## Arabidopsis thaliana At5g35680 – Eukaryotic translation initiation factor 4C [AT5G35680]

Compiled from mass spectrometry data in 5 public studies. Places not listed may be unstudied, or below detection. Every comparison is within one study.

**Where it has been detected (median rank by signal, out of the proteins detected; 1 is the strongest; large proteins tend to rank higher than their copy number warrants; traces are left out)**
* embryo [rank 850 of 1900 (1 study)]
* root [rank 3400 of 7100 (2 studies, 1500 to 5200)]
* seedling [rank 3600 of 5800 (1 study)]

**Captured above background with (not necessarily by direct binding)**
* GFP-FREE1 pull-down vs GFP alone — anti-GFP pull-downs from Arabidopsis thaliana seedlings — quantified only in GFP-FREE1 (n=3)